Equus caballus LAMTOR2, Late endosomal/lysosomal adaptor, MAPK and MTOR activator 2

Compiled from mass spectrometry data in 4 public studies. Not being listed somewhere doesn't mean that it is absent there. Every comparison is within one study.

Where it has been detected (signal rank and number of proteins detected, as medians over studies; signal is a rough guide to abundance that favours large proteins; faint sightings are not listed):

myofibroblasts — no. 1200 of 3200 (1 study)
articular cartilage — no. 2000 of 3000 (1 study)
right ventricle — no. 2700 of 4600 (1 study)
superficial digital flexor tendon — no. 2700 of 4600 (1 study)
left ventricle — no. 2800 of 4500 (1 study)
right atrium — no. 2900 of 4800 (1 study)
deep digital flexor tendon — no. 2600 of 3900 (1 study)
left atrium — no. 2900 of 4500 (1 study)